Cyp2c39 (Cytochrome P450 2C39) in Mus musculus [P56656]

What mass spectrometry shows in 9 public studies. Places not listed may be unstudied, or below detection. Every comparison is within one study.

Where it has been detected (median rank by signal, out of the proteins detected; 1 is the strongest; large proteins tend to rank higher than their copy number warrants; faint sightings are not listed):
• hepatocytes: #820 of 4100 (2 studies, 200 to 1400)
• cortical GFP-negative cells: #1300 of 4700 (1 study)

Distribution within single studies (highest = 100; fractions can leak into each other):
• liver 100, brain 5, kidney 3
• liver 100, brain 15, kidney 8

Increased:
• liver of BALB/c nude mice | SEKI melanoma xenograft cachexia vs tumour-free controls, males | 1.4-fold (n=2)
• cytoplasmic fraction of livers from 3-month-old C57BL/6 mice | p62 T352A knock-in vs p62 wild type, both with hepatocyte Atg7 knockout | 5-fold
• liver of adult male CD2F1 mice | C26 tumour-bearing cachexia vs PBS control, both vehicle-treated | 3.6-fold (n=4)

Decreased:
• mitochondria isolated from liver of adult C3H/HeJ mice | DEN-induced tumor vs saline-treated liver | 8-fold (n=8)
• mitochondria isolated from liver of adult C3H/HeJ mice | DEN-induced tumor vs nontumor tissue of DEN-treated mice | 3.7-fold (n=9)
• cytoplasmic fraction of livers from 3-month-old C57BL/6 mice | hepatocyte-specific Atg7 knockout vs control | 3.4-fold

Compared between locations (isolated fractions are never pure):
• Mus musculus | liver vs brain | 21-fold higher (n=2)
• Mus musculus | liver vs brain | 6.5-fold higher (n=2)